Title: CKMT1A Creatine kinase U-type, mitochondrial, Sus scrofa [F1SI77]

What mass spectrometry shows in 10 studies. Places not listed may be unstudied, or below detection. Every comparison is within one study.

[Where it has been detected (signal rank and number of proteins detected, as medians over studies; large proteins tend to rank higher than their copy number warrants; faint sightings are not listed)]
caudate nucleus — #55 of 5100 (1 study)
cerebral cortex — #66 of 4600 (1 study)
feces (microbial community with Sus scrofa domesticus) — #18 of 160 (1 study)
oocytes — #63 of 1700 (1 study)
stomach pylorus — #100 of 3000 (1 study)
stomach fundus — #100 of 2400 (1 study)
jejunum — #130 of 3500 (1 study)
cecum — #150 of 3500 (1 study)
distal colon — #160 of 3200 (1 study)
duodenum — #190 of 3500 (1 study)
proximal colon — #200 of 3500 (1 study)
ileum — #200 of 3300 (1 study)
vocal fold — #240 of 1600 (1 study)
pituitary gland — #620 of 6400 (1 study)
pancreatic ductal organoids — #790 of 8300 (1 study)
pancreas — #930 of 6900 (1 study)
small intestine submucosa — #460 of 1300 (1 study)
lung — #2000 of 6100 (1 study)

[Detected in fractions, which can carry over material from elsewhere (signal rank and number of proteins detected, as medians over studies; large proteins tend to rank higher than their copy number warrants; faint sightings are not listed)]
gastric parietal cells, tubulovesicles — #63 of 2400 (1 study)
gastric parietal cells, stimulation-associated vesicles — #73 of 2400 (1 study)